MMAB – Corrinoid adenosyltransferase, Chlorocebus sabaeus

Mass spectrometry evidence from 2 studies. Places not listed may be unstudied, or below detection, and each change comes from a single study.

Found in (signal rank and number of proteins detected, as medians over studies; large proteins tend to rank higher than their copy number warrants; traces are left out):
- Vero E6 cells (Chlorocebus sabaeus with Severe acute respiratory syndrome coronavirus 2) — no. 3700 of 6100 (1 study)
- Vero E6 cells — no. 3800 of 6100 (1 study)
- COS-7 cells — no. 5500 of 7900 (1 study)